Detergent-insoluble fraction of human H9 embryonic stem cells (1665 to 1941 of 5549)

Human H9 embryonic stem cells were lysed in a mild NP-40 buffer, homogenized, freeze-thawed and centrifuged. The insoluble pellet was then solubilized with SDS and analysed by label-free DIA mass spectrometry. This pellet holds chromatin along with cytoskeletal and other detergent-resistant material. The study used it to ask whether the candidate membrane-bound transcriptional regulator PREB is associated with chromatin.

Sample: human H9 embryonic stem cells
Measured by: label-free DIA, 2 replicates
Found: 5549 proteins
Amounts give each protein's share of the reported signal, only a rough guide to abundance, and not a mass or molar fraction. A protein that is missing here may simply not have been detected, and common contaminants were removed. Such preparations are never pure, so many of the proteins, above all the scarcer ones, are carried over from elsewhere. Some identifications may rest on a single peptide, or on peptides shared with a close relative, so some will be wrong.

Ras-related protein Rab-11B (RAB11B) — 61 ppm, annotated in: recycling endosome membrane and cytoplasmic vesicle
DnaJ homolog subfamily C member 2 (DNAJC2) — 61 ppm, annotated in: nucleus and cytoplasm
Eukaryotic translation initiation factor 3 subunit B (EIF3B) — 61 ppm, annotated in: cytoplasm and stress granule
Serine/threonine-protein phosphatase 2A 56 kDa regulatory subunit delta isoform (PPP2R5D) — 60 ppm, annotated in: cytoplasm and nucleus
Receptor-interacting serine/threonine-protein kinase 1 (RIPK1) — 60 ppm, annotated in: cytoplasm and cell membrane
U6 snRNA-associated Sm-like protein LSm7 (LSM7) — 60 ppm, annotated in: nucleus
Splicing factor 3B subunit 4 (SF3B4) — 60 ppm, annotated in: nucleus
Leukocyte cell-derived chemotaxin 1 (CNMD) — 60 ppm, annotated in: secreted and extracellular space
Zinc finger MYM-type protein 4 (ZMYM4) — 60 ppm
Eukaryotic translation initiation factor 4E (EIF4E) — 60 ppm, annotated in: cytoplasm and p-body
Peptidyl-prolyl cis-trans isomerase H (PPIH) — 60 ppm, annotated in: nucleus and cytoplasm
18S rRNA (guanine-N(7))-methyltransferase (BUD23) — 60 ppm, annotated in: nucleus and nucleoplasm
Lanosterol 14-alpha demethylase (CYP51A1) — 60 ppm, annotated in: endoplasmic reticulum and microsome membrane
Tyrosine-protein phosphatase non-receptor type 11 (PTPN11) — 60 ppm, annotated in: cytoplasm and nucleus
tRNA (guanine(6)-N(2))-methyltransferase THUMP3 (THUMPD3) — 60 ppm, annotated in: cytoplasm
Mitochondrial import inner membrane translocase subunit TIM50 (TIMM50) — 60 ppm, annotated in: mitochondrion and nucleus
F-box only protein 2 (FBXO2) — 60 ppm, annotated in: cytoplasm and microsome membrane
Eukaryotic peptide chain release factor subunit 1 (ETF1) — 60 ppm, annotated in: cytoplasm
Ras-related protein Rab-8A (RAB8A) — 60 ppm, annotated in: cell membrane and Golgi
NADPH:adrenodoxin oxidoreductase, mitochondrial (FDXR) — 60 ppm, annotated in: mitochondrion
Ubiquitin-fold modifier 1 (UFM1) — 60 ppm, annotated in: nucleus and cytoplasm
26S proteasome regulatory subunit 8 (PSMC5) — 60 ppm, annotated in: cytoplasm and nucleus
Splicing factor C9orf78 (C9orf78) — 60 ppm, annotated in: nucleus and chromosome
Poly(A)-specific ribonuclease PARN (PARN) — 60 ppm, annotated in: nucleus and cytoplasm
Zinc finger protein 706 (ZNF706) — 59 ppm, annotated in: cytoplasm and nucleus
RNA-binding protein Musashi homolog 1 (MSI1) — 59 ppm, annotated in: cytoplasm and nucleus
Huntingtin-interacting protein 1 (HIP1) — 59 ppm, annotated in: cytoplasm and nucleus
Methionine aminopeptidase 2 (METAP2) — 59 ppm, annotated in: cytoplasm
Nucleobindin-1 (NUCB1) — 59 ppm, annotated in: Golgi and cytoplasm
14-3-3 protein epsilon (YWHAE) — 59 ppm, annotated in: nucleus and cytoplasm
AT-rich interactive domain-containing protein 1B (ARID1B) — 59 ppm, annotated in: nucleus
A-kinase anchor protein 17A (AKAP17A) — 59 ppm, annotated in: nucleus
Beta/gamma crystallin domain-containing protein 1 (CRYBG1) — 59 ppm
E3 ubiquitin-protein ligase CBL-B (CBLB) — 59 ppm, annotated in: cytoplasm
PAT complex subunit CCDC47 (CCDC47) — 59 ppm, annotated in: endoplasmic reticulum and rough endoplasmic reticulum membrane
Sister chromatid cohesion protein PDS5 homolog A (PDS5A) — 59 ppm, annotated in: nucleus
Cartilage-associated protein (CRTAP) — 59 ppm, annotated in: secreted and extracellular space
Cell division cycle-associated protein 2 (CDCA2) — 59 ppm, annotated in: nucleus
Serine/threonine-protein phosphatase 1 regulatory subunit 10 (PPP1R10) — 59 ppm, annotated in: nucleus and chromosome
Myotrophin (MTPN) — 59 ppm, annotated in: cytoplasm and nucleus
Epiplakin (EPPK1) — 59 ppm, annotated in: cytoplasm and cytoskeleton
Peptidyl-prolyl cis-trans isomerase FKBP4 (FKBP4) — 58 ppm, annotated in: cytoplasm and cytosol
Pre-B-cell leukemia transcription factor 2 (PBX2) — 58 ppm, annotated in: nucleus
Cation-independent mannose-6-phosphate receptor (IGF2R) — 58 ppm, annotated in: Golgi and endosome membrane
S-phase kinase-associated protein 1 (SKP1) — 58 ppm
LRP chaperone MESD (MESD) — 58 ppm, annotated in: endoplasmic reticulum
Serine/threonine-protein phosphatase 5 (PPP5C) — 58 ppm, annotated in: nucleus and cytoplasm
RNA polymerase-associated protein CTR9 homolog (CTR9) — 58 ppm, annotated in: nucleus
Histone-arginine methyltransferase CARM1 (CARM1) — 58 ppm, annotated in: nucleus and cytoplasm
Aspartate aminotransferase, mitochondrial (GOT2) — 58 ppm, annotated in: mitochondrion and cell membrane
Coatomer subunit beta (COPB1) — 58 ppm, annotated in: cytoplasm and Golgi
General transcription factor 3C polypeptide 1 (GTF3C1) — 58 ppm, annotated in: nucleus
Signal recognition particle receptor subunit beta (SRPRB) — 58 ppm, annotated in: endoplasmic reticulum
Microtubule-actin cross-linking factor 1, isoforms 1/2/3/4/5 (MACF1) — 58 ppm, annotated in: cytoplasm and cytoskeleton
GDP-mannose 4,6 dehydratase (GMDS) — 58 ppm
Small ribosomal subunit protein uS9m (MRPS9) — 58 ppm, annotated in: mitochondrion
Medium-chain specific acyl-CoA dehydrogenase, mitochondrial (ACADM) — 58 ppm, annotated in: mitochondrion
Adenylate kinase isoenzyme 6 (AK6) — 58 ppm, annotated in: cytoplasm and nucleus
RAD51-associated protein 1 (RAD51AP1) — 58 ppm, annotated in: chromosome and nucleus
Very long-chain specific acyl-CoA dehydrogenase, mitochondrial (ACADVL) — 58 ppm, annotated in: mitochondrion
Zinc finger protein 24 (ZNF24) — 58 ppm, annotated in: nucleus
Large ribosomal subunit protein uL11m (MRPL11) — 58 ppm, annotated in: mitochondrion
Ankyrin-3 (ANK3) — 58 ppm, annotated in: cytoplasm and cytoskeleton
Aminoacyl tRNA synthase complex-interacting multifunctional protein 1 (AIMP1) — 58 ppm, annotated in: nucleus and cytoplasm
Pre-mRNA-splicing factor SLU7 (SLU7) — 58 ppm, annotated in: nucleus and cytoplasm
Succinate dehydrogenase [ubiquinone] iron-sulfur subunit, mitochondrial (SDHB) — 57 ppm, annotated in: mitochondrion
Sideroflexin-1 (SFXN1) — 57 ppm, annotated in: mitochondrion
Pyruvate dehydrogenase E1 component subunit alpha, somatic form, mitochondrial (PDHA1) — 57 ppm, annotated in: mitochondrion
Cytoplasmic FMR1-interacting protein 1 (CYFIP1) — 57 ppm, annotated in: cytoplasm and perinuclear region
Acetyl-CoA carboxylase 1 (ACACA) — 57 ppm, annotated in: cytoplasm and cytosol
Death-associated protein kinase 1 (DAPK1) — 57 ppm, annotated in: cytoplasm and cytoskeleton
Protein Dr1 (DR1) — 57 ppm, annotated in: nucleus
Transmembrane protein 209 (TMEM209) — 57 ppm, annotated in: membrane and nucleus
Actin-histidine N-methyltransferase (SETD3) — 57 ppm, annotated in: cytoplasm and nucleus
Protein scribble homolog (SCRIB) — 57 ppm, annotated in: cell membrane and cell junction
Transgelin-2 (TAGLN2) — 57 ppm
Exportin-5 (XPO5) — 57 ppm, annotated in: nucleus and cytoplasm
Menin (MEN1) — 57 ppm, annotated in: nucleus
Kelch domain-containing protein 7A (KLHDC7A) — 57 ppm, annotated in: membrane
Cell death regulator Aven (AVEN) — 57 ppm, annotated in: endomembrane system
Dual specificity protein kinase TTK (TTK) — 57 ppm
Tyrosine-protein phosphatase non-receptor type 13 (PTPN13) — 57 ppm, annotated in: cytoplasm and cytoskeleton
PRA1 family protein 2 (PRAF2) — 57 ppm, annotated in: endosome membrane
Kinesin-like protein KIF13B (KIF13B) — 57 ppm, annotated in: cytoplasm and cytoskeleton
Branched-chain-amino-acid aminotransferase, cytosolic (BCAT1) — 57 ppm, annotated in: cytoplasm
Eukaryotic translation initiation factor 4E type 2 (EIF4E2) — 57 ppm, annotated in: cytoplasm and p-body
Small ribosomal subunit protein mS33 (MRPS33) — 57 ppm, annotated in: mitochondrion
Small ribosomal subunit protein mS34 (MRPS34) — 57 ppm, annotated in: mitochondrion
Cullin-4A (CUL4A) — 57 ppm
Nuclear migration protein nudC (NUDC) — 57 ppm, annotated in: cytoplasm and cytoskeleton
Casein kinase I isoform epsilon (CSNK1E) — 57 ppm, annotated in: cytoplasm and nucleus
ATP synthase F(0) complex subunit g, mitochondrial (ATP5MG) — 57 ppm, annotated in: mitochondrion
ATP-binding cassette sub-family D member 3 (ABCD3) — 57 ppm, annotated in: peroxisome
RNA-binding protein 6 (RBM6) — 56 ppm, annotated in: nucleus
Arf-GAP with Rho-GAP domain, ANK repeat and PH domain-containing protein 1 (ARAP1) — 56 ppm, annotated in: cytoplasm and Golgi
Threonylcarbamoyladenosine tRNA methylthiotransferase (CDKAL1) — 56 ppm, annotated in: endoplasmic reticulum
Large ribosomal subunit protein mL41 (MRPL41) — 56 ppm, annotated in: mitochondrion
Dynamin-like GTPase OPA1, mitochondrial (OPA1) — 56 ppm, annotated in: mitochondrion
Integrin alpha-6 (ITGA6) — 56 ppm, annotated in: cell membrane
Zinc finger protein 384 (ZNF384) — 56 ppm, annotated in: nucleus
NK-tumor recognition protein (NKTR) — 56 ppm, annotated in: cell membrane
Zinc finger protein 740 (ZNF740) — 56 ppm, annotated in: nucleus
Endoplasmic reticulum resident protein 44 (ERP44) — 56 ppm, annotated in: endoplasmic reticulum
4-trimethylaminobutyraldehyde dehydrogenase (ALDH9A1) — 56 ppm, annotated in: cytoplasm and cytosol
DNA-directed RNA polymerase III subunit RPC7 (POLR3G) — 56 ppm, annotated in: nucleus and cytoplasm
Bromodomain-containing protein 2 (BRD2) — 56 ppm, annotated in: nucleus and chromosome
Small ribosomal subunit protein bS16m (MRPS16) — 56 ppm, annotated in: mitochondrion
Uridine-cytidine kinase 2 (UCK2) — 56 ppm
Eukaryotic translation initiation factor 1A, X-chromosomal (EIF1AX) — 56 ppm, annotated in: cytoplasm
Glycine dehydrogenase (decarboxylating), mitochondrial (GLDC) — 56 ppm, annotated in: mitochondrion
ATP-dependent DNA/RNA helicase DHX36 (DHX36) — 56 ppm, annotated in: nucleus and cytoplasm
Protein Mis18-alpha (MIS18A) — 56 ppm, annotated in: nucleus and chromosome
Microtubule-associated protein 1S (MAP1S) — 56 ppm, annotated in: nucleus and cytoplasm
Methylosome subunit pICln (CLNS1A) — 55 ppm, annotated in: cytoplasm and cytosol
Signal peptidase complex catalytic subunit SEC11A (SEC11A) — 55 ppm, annotated in: endoplasmic reticulum
Guanine nucleotide-binding protein G(i) subunit alpha-3 (GNAI3) — 55 ppm, annotated in: cytoplasm and cell membrane
CCN family member 1 (CCN1) — 55 ppm, annotated in: secreted
Rho guanine nucleotide exchange factor 2 (ARHGEF2) — 55 ppm, annotated in: cytoplasm and cytoskeleton
1-phosphatidylinositol 4,5-bisphosphate phosphodiesterase beta-3 (PLCB3) — 55 ppm, annotated in: cytoplasm and membrane
Nuclear nucleic acid-binding protein C1D (C1D) — 55 ppm, annotated in: nucleus and cytoplasm
Protein FAM98B (FAM98B) — 55 ppm, annotated in: nucleus and cytoplasm
OCIA domain-containing protein 2 (OCIAD2) — 55 ppm, annotated in: endosome and mitochondrion
Krueppel-like factor 16 (KLF16) — 55 ppm, annotated in: nucleus
Syndecan-4 (SDC4) — 55 ppm, annotated in: membrane and secreted
Acylamino-acid-releasing enzyme (APEH) — 55 ppm, annotated in: cytoplasm
Carbonyl reductase [NADPH] 1 (CBR1) — 55 ppm, annotated in: cytoplasm
ATP-dependent 6-phosphofructokinase, platelet type (PFKP) — 55 ppm, annotated in: cytoplasm
Zinc finger protein 644 (ZNF644) — 55 ppm, annotated in: nucleus
Smad nuclear-interacting protein 1 (SNIP1) — 55 ppm, annotated in: nucleus
Sorting nexin-3 (SNX3) — 55 ppm, annotated in: early endosome and cytoplasmic vesicle
Poly [ADP-ribose] polymerase 2 (PARP2) — 55 ppm, annotated in: nucleus and chromosome
Prefoldin subunit 2 (PFDN2) — 55 ppm, annotated in: nucleus and cytoplasm
Mitochondrial nucleoid-associated protein 1 (MTNAP1) — 55 ppm, annotated in: mitochondrion
Gelsolin (GSN) — 55 ppm, annotated in: cytoplasm and cytoskeleton
E3 ubiquitin-protein ligase UHRF2 (UHRF2) — 55 ppm, annotated in: nucleus and chromosome
Probable bifunctional dTTP/UTP pyrophosphatase/methyltransferase protein (ASMTL) — 55 ppm
Signal-induced proliferation-associated 1-like protein 1 (SIPA1L1) — 55 ppm, annotated in: cytoplasm and cytoskeleton
Zinc finger MYM-type protein 2 (ZMYM2) — 54 ppm, annotated in: nucleus
E3 ubiquitin-protein ligase TRIP12 (TRIP12) — 54 ppm, annotated in: nucleus and nucleoplasm
Large ribosomal subunit protein mL63 (MRPL57) — 54 ppm, annotated in: mitochondrion
Cyclic AMP-dependent transcription factor ATF-1 (ATF1) — 54 ppm, annotated in: nucleus
Aspartate--tRNA ligase, mitochondrial (DARS2) — 54 ppm, annotated in: mitochondrion
NEDD4-like E3 ubiquitin-protein ligase WWP1 (WWP1) — 54 ppm, annotated in: cytoplasm and cell membrane
Metastasis-associated protein MTA3 (MTA3) — 54 ppm, annotated in: nucleus and cytoplasm
Translation initiation factor eIF2B subunit delta (EIF2B4) — 54 ppm, annotated in: cytoplasm and cytosol
Mitotic spindle assembly checkpoint protein MAD2B (MAD2L2) — 54 ppm, annotated in: nucleus and cytoplasm
Sorting nexin-2 (SNX2) — 54 ppm, annotated in: early endosome membrane and cell projection
Protein argonaute-1 (AGO1) — 54 ppm, annotated in: cytoplasm and p-body
Partitioning defective 3 homolog (PARD3) — 54 ppm, annotated in: cytoplasm and endomembrane system
Protein BANP (BANP) — 54 ppm, annotated in: nucleus and cytoplasm
1,4-alpha-glucan-branching enzyme (GBE1) — 54 ppm
Large ribosomal subunit protein mL48 (MRPL48) — 54 ppm, annotated in: mitochondrion
26S proteasome regulatory subunit 6B (PSMC4) — 54 ppm, annotated in: cytoplasm and nucleus
FYVE, RhoGEF and PH domain-containing protein 4 (FGD4) — 54 ppm, annotated in: cytoplasm and cytoskeleton
Glutamine--tRNA ligase (QARS1) — 54 ppm, annotated in: cytoplasm and cytosol
Myosin light chain 6B (MYL6B) — 54 ppm
Regulation of nuclear pre-mRNA domain-containing protein 2 (RPRD2) — 53 ppm
UPF0690 protein C1orf52 (C1orf52) — 53 ppm
Vesicle-trafficking protein SEC22b (SEC22B) — 53 ppm, annotated in: endoplasmic reticulum and Golgi
2',5'-phosphodiesterase 12 (PDE12) — 53 ppm, annotated in: mitochondrion
Histone lysine demethylase PHF8 (PHF8) — 53 ppm, annotated in: nucleus and nucleolus
Protein Shroom2 (SHROOM2) — 53 ppm, annotated in: apical cell membrane and cell junction
Cytochrome b-c1 complex subunit Rieske, mitochondrial (UQCRFS1) — 53 ppm, annotated in: mitochondrion
Cleavage and polyadenylation specificity factor subunit 4 (CPSF4) — 53 ppm, annotated in: nucleus
Coiled-coil domain-containing protein 9 (CCDC9) — 53 ppm
Delta-1-pyrroline-5-carboxylate dehydrogenase, mitochondrial (ALDH4A1) — 53 ppm, annotated in: mitochondrion
MYG1 exonuclease (MYG1) — 53 ppm, annotated in: nucleus and nucleoplasm
Bromodomain-containing protein 7 (BRD7) — 53 ppm, annotated in: nucleus and chromosome
Mitochondrial inner membrane protein OXA1L (OXA1L) — 53 ppm, annotated in: mitochondrion
Zinc finger protein 787 (ZNF787) — 53 ppm, annotated in: nucleus
Beta-1,4-galactosyltransferase 4 (B4GALT4) — 53 ppm, annotated in: Golgi and secreted
DNA ligase 1 (LIG1) — 53 ppm, annotated in: nucleus
Ubiquitin-conjugating enzyme E2 variant 2 (UBE2V2) — 53 ppm
Myocyte-specific enhancer factor 2D (MEF2D) — 53 ppm, annotated in: nucleus
Actin, cytoplasmic 2 (ACTG1) — 53 ppm, annotated in: cytoplasm and cytoskeleton
General transcription factor IIH subunit 2 (GTF2H2/GTF2H2C) — 53 ppm, annotated in: nucleus
Radixin (RDX) — 53 ppm, annotated in: cell membrane and cytoplasm
Serine/threonine-protein kinase MARK2 (MARK2) — 53 ppm, annotated in: cell membrane and cytoplasm
Transcription factor JunD (JUND) — 53 ppm, annotated in: nucleus
Actin-related protein 2/3 complex subunit 5 (ARPC5) — 53 ppm, annotated in: cytoplasm and cytoskeleton
Protein Jade-3 (JADE3) — 52 ppm
Zinc finger protein 593 (ZNF593) — 52 ppm, annotated in: nucleus and nucleolus
DNA polymerase delta subunit 3 (POLD3) — 52 ppm, annotated in: cytoplasm and nucleus
IST1 homolog (IST1) — 52 ppm, annotated in: cytoplasmic vesicle and cytoplasm
Nucleoporin NDC1 (NDC1) — 52 ppm, annotated in: nucleus and nuclear pore complex
CCR4-NOT transcription complex subunit 1 (CNOT1) — 52 ppm, annotated in: cytoplasm and p-body
ATPase family AAA domain-containing protein 2B (ATAD2B) — 52 ppm, annotated in: nucleus
Tripartite motif-containing protein 26 (TRIM26) — 52 ppm, annotated in: cytoplasm and nucleus
Periodic tryptophan protein 1 homolog (PWP1) — 52 ppm, annotated in: nucleus and nucleolus
Catenin alpha-2 (CTNNA2) — 52 ppm, annotated in: cell membrane and cytoplasm
Sorcin (SRI) — 52 ppm, annotated in: cytoplasm and sarcoplasmic reticulum membrane
Peptidyl-prolyl cis-trans isomerase-like 4 (PPIL4) — 52 ppm, annotated in: nucleus
E3 ubiquitin-protein ligase TRIM33 (TRIM33) — 52 ppm, annotated in: nucleus
Sal-like protein 3 (SALL3) — 52 ppm, annotated in: nucleus
Kinesin-like protein KIF23 (KIF23) — 52 ppm, annotated in: nucleus and cytoplasm
Zinc finger protein 483 (ZNF483) — 52 ppm, annotated in: nucleus
Probable ATP-dependent RNA helicase DDX41 (DDX41) — 52 ppm, annotated in: nucleus and cytoplasm
Msx2-interacting protein (SPEN) — 52 ppm, annotated in: nucleus
Tubulin alpha-1C chain (TUBA1C) — 52 ppm, annotated in: cytoplasm and cytoskeleton
RelA-associated inhibitor (PPP1R13L) — 52 ppm, annotated in: cytoplasm and nucleus
Casein kinase I isoform delta (CSNK1D) — 52 ppm, annotated in: cytoplasm and nucleus
Succinate dehydrogenase [ubiquinone] flavoprotein subunit, mitochondrial (SDHA) — 52 ppm, annotated in: mitochondrion
Apoptosis regulator BAX (BAX) — 52 ppm, annotated in: mitochondrion and cytoplasm
Spliceosome associated factor 3, U4/U6 recycling protein (SART3) — 52 ppm, annotated in: nucleus and nucleoplasm
NAD-dependent malic enzyme, mitochondrial (ME2) — 52 ppm, annotated in: mitochondrion
MAX gene-associated protein (MGA) — 52 ppm, annotated in: nucleus
RNA-binding protein 47 (RBM47) — 52 ppm, annotated in: nucleus and cytoplasm
Zinc finger protein 217 (ZNF217) — 52 ppm, annotated in: nucleus
NACHT, LRR and PYD domains-containing protein 2 (NLRP2) — 52 ppm, annotated in: cytoplasm
Poly(U)-binding-splicing factor PUF60 (PUF60) — 52 ppm, annotated in: nucleus
Glyoxylate reductase/hydroxypyruvate reductase (GRHPR) — 52 ppm
SEC23-interacting protein (SEC23IP) — 52 ppm, annotated in: cytoplasmic vesicle and copii-coated vesicle membrane
Origin recognition complex subunit 2 (ORC2) — 52 ppm, annotated in: nucleus
Partitioning defective 6 homolog beta (PARD6B) — 52 ppm, annotated in: cytoplasm and cell membrane
DNA topoisomerase 3-alpha (TOP3A) — 52 ppm, annotated in: mitochondrion
Ubiquitin carboxyl-terminal hydrolase 36 (USP36) — 51 ppm, annotated in: nucleus and nucleolus
Heat shock 70 kDa protein 14 (HSPA14) — 51 ppm, annotated in: cytoplasm and cytosol
Hexokinase-1 (HK1) — 51 ppm, annotated in: mitochondrion and cytoplasm
Serine/threonine-protein kinase Chk1 (CHEK1) — 51 ppm, annotated in: nucleus and chromosome
Tricarboxylate transport protein, mitochondrial (SLC25A1) — 51 ppm, annotated in: mitochondrion
Splicing factor Cactin (CACTIN) — 51 ppm, annotated in: nucleus and cytoplasm
Glutathione S-transferase 3, mitochondrial (MGST3) — 51 ppm, annotated in: mitochondrion
Ras-related protein Rab-6A (RAB6A) — 51 ppm, annotated in: Golgi and cytoplasmic vesicle
Transcription elongation factor A protein-like 4 (TCEAL4) — 51 ppm, annotated in: nucleus
Histone H1.10 (H1-10) — 51 ppm, annotated in: nucleus and chromosome
Glutaredoxin-3 (GLRX3) — 51 ppm, annotated in: cytoplasm and cytosol
Ubiquitin carboxyl-terminal hydrolase isozyme L3 (UCHL3) — 51 ppm, annotated in: cytoplasm
ER membrane protein complex subunit 8 (EMC8) — 51 ppm, annotated in: endoplasmic reticulum
Small glutamine-rich tetratricopeptide repeat-containing protein alpha (SGTA) — 51 ppm, annotated in: cytoplasm and nucleus
GTPase Era, mitochondrial (ERAL1) — 51 ppm, annotated in: mitochondrion
Sterol-4-alpha-carboxylate 3-dehydrogenase, decarboxylating (NSDHL) — 51 ppm, annotated in: endoplasmic reticulum and lipid droplet
DNA-directed RNA polymerase I subunit RPA2 (POLR1B) — 51 ppm, annotated in: nucleus and nucleolus
Methionine adenosyltransferase 2 subunit beta (MAT2B) — 51 ppm
Structural maintenance of chromosomes protein 6 (SMC6) — 51 ppm, annotated in: nucleus and chromosome
Glycogen synthase kinase-3 beta (GSK3B) — 51 ppm, annotated in: cytoplasm and nucleus
Solute carrier family 2, facilitated glucose transporter member 1 (SLC2A1) — 51 ppm, annotated in: cell membrane and melanosome
Importin subunit alpha-3 (KPNA4) — 51 ppm, annotated in: cytoplasm and nucleus
Collagen alpha-1(XXVI) chain (COL26A1) — 51 ppm, annotated in: secreted and extracellular space
Protein FAM83F (FAM83F) — 51 ppm, annotated in: cell membrane
Cytoplasmic dynein 1 light intermediate chain 1 (DYNC1LI1) — 51 ppm, annotated in: cytoplasm and chromosome
Exosome complex component RRP43 (EXOSC8) — 50 ppm, annotated in: cytoplasm and nucleus
Clustered mitochondria protein homolog (CLUH) — 50 ppm, annotated in: cytoplasm and cytoplasmic granule
Heme oxygenase 2 (HMOX2) — 50 ppm, annotated in: microsome membrane and endoplasmic reticulum
Very-long-chain 3-oxoacyl-CoA reductase (HSD17B12) — 50 ppm, annotated in: endoplasmic reticulum
RNA polymerase II-associated factor 1 homolog (PAF1) — 50 ppm, annotated in: nucleus
ADP-ribosylation factor GTPase-activating protein 2 (ARFGAP2) — 50 ppm, annotated in: cytoplasm and Golgi
Paired amphipathic helix protein Sin3a (SIN3A) — 50 ppm, annotated in: nucleus and nucleolus
Negative elongation factor A (NELFA) — 50 ppm, annotated in: nucleus
Leucine-rich repeat flightless-interacting protein 2 (LRRFIP2) — 50 ppm
Constitutive coactivator of PPAR-gamma-like protein 1 (FAM120A) — 50 ppm, annotated in: cytoplasm and cell membrane
Eukaryotic translation elongation factor 1 epsilon-1 (EEF1E1) — 50 ppm, annotated in: cytoplasm and cytosol
Aurora kinase A (AURKA) — 50 ppm, annotated in: cytoplasm and cytoskeleton
Receptor-type tyrosine-protein phosphatase S (PTPRS) — 50 ppm, annotated in: cell membrane and cell projection
Cohesin subunit SA-2 (STAG2) — 50 ppm, annotated in: nucleus and chromosome
Cyclin-A2 (CCNA2) — 50 ppm, annotated in: nucleus and cytoplasm
Procollagen galactosyltransferase 1 (COLGALT1) — 50 ppm, annotated in: endoplasmic reticulum
Nucleoporin SEH1 (SEH1L) — 50 ppm, annotated in: chromosome and centromere
NADH-cytochrome b5 reductase 3 (CYB5R3) — 50 ppm, annotated in: endoplasmic reticulum and mitochondrion
Eukaryotic translation initiation factor 3 subunit K (EIF3K) — 50 ppm, annotated in: nucleus and cytoplasm
Vesicle transport protein GOT1B (GOLT1B) — 50 ppm, annotated in: Golgi
DnaJ homolog subfamily C member 17 (DNAJC17) — 50 ppm, annotated in: cytoplasm and nucleus
Pleckstrin homology domain-containing family A member 5 (PLEKHA5) — 50 ppm, annotated in: cytoplasm
14-3-3 protein eta (YWHAH) — 50 ppm
p21-activated protein kinase-interacting protein 1 (PAK1IP1) — 50 ppm, annotated in: nucleus and nucleolus
NF-kappa-B-repressing factor (NKRF) — 50 ppm, annotated in: nucleus and nucleolus
Probable E3 ubiquitin-protein ligase IRF2BPL (IRF2BPL) — 50 ppm, annotated in: nucleus
Bromodomain adjacent to zinc finger domain protein 2B (BAZ2B) — 50 ppm, annotated in: nucleus
Signal recognition particle 19 kDa protein (SRP19) — 50 ppm, annotated in: cytoplasm and nucleus
Protein DDI1 homolog 2 (DDI2) — 50 ppm, annotated in: cytoplasm and cytosol
THO complex subunit 2 (THOC2) — 50 ppm, annotated in: nucleus and cytoplasm
Chromatin modification-related protein MEAF6 (MEAF6) — 50 ppm, annotated in: nucleus and nucleolus
Procollagen-lysine,2-oxoglutarate 5-dioxygenase 1 (PLOD1) — 50 ppm, annotated in: rough endoplasmic reticulum membrane
Dolichol-phosphate mannosyltransferase subunit 1 (DPM1) — 50 ppm, annotated in: endoplasmic reticulum
Neuron navigator 1 (NAV1) — 50 ppm, annotated in: cytoplasm and cytoskeleton
mRNA cap guanine-N(7) methyltransferase (RNMT) — 50 ppm, annotated in: nucleus
SWI/SNF complex subunit SMARCC2 (SMARCC2) — 50 ppm, annotated in: nucleus
DnaJ homolog subfamily C member 10 (DNAJC10) — 50 ppm, annotated in: endoplasmic reticulum